# UDP-glucuronosyltransferase (ugt1b1) in Danio rerio

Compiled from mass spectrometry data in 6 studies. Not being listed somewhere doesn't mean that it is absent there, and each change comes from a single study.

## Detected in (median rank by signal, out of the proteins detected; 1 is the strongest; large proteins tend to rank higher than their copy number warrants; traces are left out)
- atrium | rank 710 of 5300 (1 study)
- ventricle | rank 900 of 5000 (1 study)
- larva | rank 1700 of 6000 (1 study)
- embryo | rank 2300 of 7700 (1 study)
- eye | rank 1800 of 2700 (1 study)
- liver | rank 2600 of 5200 (1 study)

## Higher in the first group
- day 28 (late stationary phase) vs day 4 (early exponential phase), in zebrafish PAC2 embryonic cell line cultured cells: quantified only in day 28 (n=3)